== MICOS13 MICOS complex subunit MIC13, Macaca fascicularis ==

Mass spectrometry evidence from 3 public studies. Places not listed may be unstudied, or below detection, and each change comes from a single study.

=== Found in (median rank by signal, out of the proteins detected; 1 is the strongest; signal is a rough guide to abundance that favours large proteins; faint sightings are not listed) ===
* spinal cord | #1600 of 5200 (1 study)
* liver | #2100 of 4300 (1 study)
* cerebral cortex | #2900 of 5300 (1 study)

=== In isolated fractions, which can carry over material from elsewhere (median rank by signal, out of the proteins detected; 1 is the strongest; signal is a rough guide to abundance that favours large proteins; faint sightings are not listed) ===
* cerebral cortex, synaptosomes | #1200 of 7900 (1 study)